# Tc00.1047053510889.221 Glucose-6-phosphate isomerase, Trypanosoma cruzi

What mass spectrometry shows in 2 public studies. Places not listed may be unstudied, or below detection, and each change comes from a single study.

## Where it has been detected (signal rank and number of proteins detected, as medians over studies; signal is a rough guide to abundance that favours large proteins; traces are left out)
* epimastigotes: rank 100 of 7500 (1 study)
* trypomastigotes: rank 120 of 3400 (1 study)
* cultured cells: rank 340 of 1900 (1 study)
* amastigotes: rank 520 of 4700 (1 study)
* cultured cells: rank 400 of 1900 (1 study)

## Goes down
* amastigote vs epimastigote stage, in Trypanosoma cruzi CL Brener parasites: 5.8× (n=8)